**Macaca fascicularis PPM1E, Protein phosphatase, Mg2+/Mn2+ dependent 1E [A0A2K5WFF7]**

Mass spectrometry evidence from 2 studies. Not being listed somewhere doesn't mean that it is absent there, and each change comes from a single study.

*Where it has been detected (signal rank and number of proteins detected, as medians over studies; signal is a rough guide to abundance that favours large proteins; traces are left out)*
• cerebral cortex [rank 1700 of 5300 (1 study)]
• spinal cord [rank 2000 of 5200 (1 study)]

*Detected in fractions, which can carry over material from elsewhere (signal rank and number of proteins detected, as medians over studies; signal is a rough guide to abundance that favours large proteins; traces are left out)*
• cerebral cortex, synaptosomes [rank 1500 of 7900 (1 study)]